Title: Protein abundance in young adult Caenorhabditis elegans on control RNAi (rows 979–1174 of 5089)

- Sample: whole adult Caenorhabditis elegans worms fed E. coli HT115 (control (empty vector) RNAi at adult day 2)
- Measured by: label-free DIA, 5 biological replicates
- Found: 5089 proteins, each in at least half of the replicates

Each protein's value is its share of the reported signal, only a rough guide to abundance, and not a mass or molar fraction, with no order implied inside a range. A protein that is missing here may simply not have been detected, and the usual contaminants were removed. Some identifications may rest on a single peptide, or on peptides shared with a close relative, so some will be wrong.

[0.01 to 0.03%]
Symbol,Protein name
abcf-3,"ABC transporter, class F"
acbp-3,Acyl-CoA-binding protein homolog 3
acdh-7,Acyl CoA DeHydrogenase
acox-1.1,Acyl-coenzyme A oxidase acox-1.1
adsl-1,Adenylosuccinate lyase
agxt-1,Serine--pyruvate aminotransferase
aipl-1,AIP1 (Actin Interacting Protein 1) Like
akap-1,KH domain-containing protein akap-1
alh-13,Probable delta-1-pyrroline-5-carboxylate synthase
alp-1,ALP/Enigma encoding
aqp-2,AQuaPorin or aquaglyceroporin related
asp-13,ASpartyl Protease
atic-1,5-Aminoimidazole-4-carboxamide ribonucleotide formylTransferase/IMP Cyclohydrolase homolog
B0035.3,Macro domain-containing protein
B0495.9,Uncharacterized protein B0495.9
B0507.8,Protein containing ALS2cr12 (ALS2CR12) signature
C01G10.8,Activator of Hsp90 ATPase AHSA1-like N-terminal domain-containing protein
C02F5.3,Uncharacterized GTP-binding protein C02F5.3
C11D2.7,PUA domain-containing protein
C14C10.5,Proteasome activator complex subunit 4
C16A3.5,NADH dehydrogenase [ubiquinone] 1 beta subcomplex subunit 9
C18B2.3,Uncharacterized protein
C18B2.4,GRAM domain-containing protein
C29F7.3,UMP-CMP kinase 1
C36A4.4,Probable UDP-N-acetylglucosamine pyrophosphorylase
cat-4,GTP cyclohydrolase 1
cbd-1,Chitin-binding domain protein cbd-1
cbl-1,Cystathionine Beta Lyase
cco-1,Cytochrome C Oxidase
CELE_F10E7.5,Ribosome assembly factor mrt4
CELE_F20G2.2,"DeHydrogenases, Short chain"
CELE_F35D11.4,CYTH domain-containing protein
CELE_F48E3.4,Peptidase S1 domain-containing protein
CELE_F49C12.12,Ribonuclease kappa
CELE_F53F4.11,Ribosomal L1 domain-containing protein
CELE_F55B11.3,DUF19 domain-containing protein
CELE_F56F11.4,AAA+ ATPase domain-containing protein
CELE_F57F5.1,Peptidase C1A papain C-terminal domain-containing protein
CELE_K04C2.2,DNA polymerase V
CELE_K06G5.1,VWFA domain-containing protein
CELE_K07A1.10,Large ribosomal subunit protein mL64
CELE_K09E2.3,DUF1513 domain-containing protein
CELE_R05H5.3,protein-disulfide reductase
CELE_R07E5.7,Uncharacterized protein
CELE_R09H10.5,EGF-like domain-containing protein
CELE_R12C12.1,Glycine cleavage system P protein
CELE_R193.2,VWFA domain-containing protein
CELE_T04A8.7,"1,4-alpha-glucan branching enzyme"
CELE_T09A12.5,Stress-associated endoplasmic reticulum protein
CELE_T19D12.4,VWFA domain-containing protein
CELE_T25B9.1,Aminotransferase class I/classII large domain-containing protein
CELE_T28D6.3,Cystatin domain-containing protein
CELE_W07E11.1,glutamate synthase (NADH)
CELE_W09C5.1,Ribosome biogenesis protein NSA2 homolog
CELE_Y11D7A.10,Transposase
CELE_Y39B6A.1,Histidine-rich glycoprotein-like
CELE_Y43F4B.9,methylated diphthine methylhydrolase
CELE_Y44A6D.2,Antitoxin
CELE_Y47G6A.22,"DeHydrogenases, Short chain"
CELE_Y48C3A.20,tRNA pseudouridine(55) synthase
CELE_Y48G10A.1,S-formylglutathione hydrolase
CELE_Y48G8AL.5,tRNA (cytosine(34)-C(5))-methyltransferase
CELE_Y49E10.21,RAD50-interacting protein 1
CELE_Y56A3A.19,Acyl carrier protein
CELE_Y57A10A.23,Thioredoxin domain-containing protein
CELE_Y71H2AM.11,Peptidase M20 dimerisation domain-containing protein
CELE_Y73E7A.1,Coiled-coil domain-containing protein
CELE_Y82E9BR.14,Glycolipid transfer protein domain-containing protein
CELE_ZC416.6,Peptidase M1 leukotriene A4 hydrolase/aminopeptidase C-terminal domain-containing protein
CELE_ZK1320.9,Acetyl-CoA hydrolase
CELE_ZK1321.4,PDZ domain-containing protein
CELE_ZK418.9,K Homology domain-containing protein
clec-65,C-type LECtin
clik-2,Calponin-like protein clik-2
col-106,COLlagen
copa-1,Coatomer subunit alpha
cth-2,Putative cystathionine gamma-lyase 2
ctl-1,Catalase-2
cuc-1,CU (Copper) Chaperonin
cytb-5.1,YTochrome B
ddp-1,Mitochondrial import inner membrane translocase subunit Tim8
decr-1.1,Uncharacterized oxidoreductase F53C11.3
dnc-2,Probable dynactin subunit 2
dnj-12,DNaJ domain (Prokaryotic heat shock protein)
dnj-13,DNaJ domain (Prokaryotic heat shock protein)
dnpp-1,Aspartyl aminopeptidase
dod-19,Downstream Of DAF-16 (Regulated by DAF-16)
dod-24,Downstream Of DAF-16 (Regulated by DAF-16)
dss-1,Probable 26S proteasome complex subunit dss-1
eif-3.j,Eukaryotic Initiation Factor
eif-3.K,Eukaryotic translation initiation factor 3 subunit K
eif-3.L,Eukaryotic translation initiation factor 3 subunit L
ekl-6,RTP1_C1 domain-containing protein
elb-1,ELongin B
emb-9,Collagen alpha-1(IV) chain
F42A8.1,Uncharacterized protein F42A8.1
F52B11.2,Probable phosphomannomutase
famh-136,FAM161 homolog famh-136
far-6,Fatty Acid/Retinol binding protein
fbxc-47,F-box C protein
fip-5,Fungus-Induced Protein
fkb-1,Peptidyl-prolyl cis-trans isomerase
fln-2,FiLamiN (Actin binding protein) homolog
frm-1,FERM domain (Protein4.1-ezrin-radixin-moesin) family
gfm-1,"Elongation factor G, mitochondrial"
glrx-5,Glutaredoxin
gna-2,Glucosamine phosphate N-Acetyl transferase
gpc-2,"G Protein, Gamma subunit"
gpdh-3,"Probable glycerol-3-phosphate dehydrogenase, mitochondrial"
gst-28,Glutathione S-Transferase
gstk-1,Glutathione S-transferase kappa 1
haly-1,Histidine ammonia-lyase
hil-5,Histone H1.5
hpo-29,"N-alpha-acetyltransferase 16, NatA auxiliary subunit"
irg-7,Protein irg-7
K02F3.2,Probable calcium-binding mitochondrial carrier K02F3.2
lam-1,LAMinin related. See also lmb
lbp-3,Fatty acid-binding protein homolog 3
lec-10,Galectin
let-721,"Electron transfer flavoprotein-ubiquinone oxidoreductase, mitochondrial"
letm-1,"LETM1 (Leucine zipper, EF-hand, TransMembrane mitochondrial protein) homolog"
lpd-7,Pescadillo homolog
mag-1,Protein mago nashi homolog
math-33,Ubiquitin carboxyl-terminal hydrolase
mbf-1,MBF (Multiprotein bridging factor) transcriptional coactivator
mca-3,Calcium-transporting ATPase
mce-1,Methylmalonyl-CoA Epimerase
mcm-3,DNA helicase
mcm-5,DNA replication licensing factor mcm-5
misc-1,Mitochondrial 2-oxoglutarate/malate carrier protein
mlc-5,Myosin-2 essential light chain
mrp-5,Multidrug resistance-associated protein 5
mrpl-4,"Mitochondrial Ribosomal Protein, Large"
ned-8,Ubiquitin-like protein NEDD8
nep-22,NEPrilysin metallopeptidase family
nkb-1,Sodium/potassium-transporting ATPase subunit beta-1
nmy-1,Non-muscle MYosin
npp-12,Nuclear Pore complex Protein
nra-4,Nicotinic receptor-associated protein 4
nuo-3,NADH Ubiquinone Oxidoreductase
ogdh-2,Probable 2-oxoadipate dehydrogenase complex component E1 homolog
osm-11,Notch ligand osm-11
oxy-5,Uncharacterized protein
pat-12,Protein pat-12
pat-3,Integrin beta pat-3
pfd-3,Probable prefoldin subunit 3
plst-1,PLaSTin (Actin bundling protein) homolog
pmp-1,Peroxisomal Membrane Protein related
ppw-1,Piwi-like protein
prdx-6,PeRoxireDoXin
prp-19,Pre-mRNA-processing factor 19
puf-12,Pumilio domain-containing protein 12
ran-4,Probable nuclear transport factor 2
rap-1,Ras-related protein Rap-1
rmd-1,Regulator of microtubule dynamics protein 1
rnr-1,Ribonucleoside-diphosphate reductase large subunit
rol-1,"ROLler: helically twisted, animals roll when moving"
rpb-6,"Probable DNA-directed RNA polymerases I, II, and III subunit RPABC2"
rsks-1,Ribosomal protein S6 kinase beta
rsp-2,"Probable splicing factor, arginine/serine-rich 2"
sars-1,"Probable serine--tRNA ligase, cytoplasmic"
snr-5,Probable small nuclear ribonucleoprotein F
snrp-200,U5 small nuclear ribonucleoprotein 200 kDa helicase
sod-2,"Superoxide dismutase [Mn] 1, mitochondrial"
spcs-3,Signal peptidase complex subunit 3
spt-16,FACT complex subunit spt-16
srpa-68,Signal recognition particle subunit SRP68
srx-118,"Serpentine Receptor, class X"
ssp-9,Sperm-specific class P protein 9/11
stt-3,Dolichyl-diphosphooligosaccharide--protein glycosyltransferase subunit stt-3
sup-35,SUPpressor
sur-5,Acetoacetyl-CoA synthetase
T13F2.2,Putative RNA polymerase II transcriptional coactivator
T20B12.7,Anamorsin homolog
tiar-1,Cytotoxic granule-associated RNA binding protein tiar-1
tofu-6,Embryonic developmental protein tofu-6
top-2,DNA topoisomerase 2 top-2
trap-2,Translocon-associated protein subunit beta
tth-1,Thymosin beta
ttr-31,TransThyretin-Related family domain
ttr-41,TransThyretin-Related family domain
ttr-51,TransThyretin-Related family domain
uggt-1,UDP-Glucose Glycoprotein glucosylTransferase
umps-1,Uridine 5'-monophosphate synthase
unc-70,Spectrin beta chain
unc-78,Actin-interacting protein 1
vha-5,V-type proton ATPase 116 kDa subunit a 2
W09H1.5,"Enoyl-[acyl-carrier-protein] reductase, mitochondrial"
wago-1,Argonaute protein wago-1
Y54E10A.10,Ribosome production factor 2 homolog
Y54E10BR.5,Signal peptidase complex catalytic subunit SEC11
yop-1,Receptor expression-enhancing protein
ZK1307.1,Uncharacterized protein ZK1307.1
ZK512.2,Probable ATP-dependent RNA helicase DDX55 homolog
ZK632.9,Uncharacterized protein ZK632.9
zyx-1,Zyxin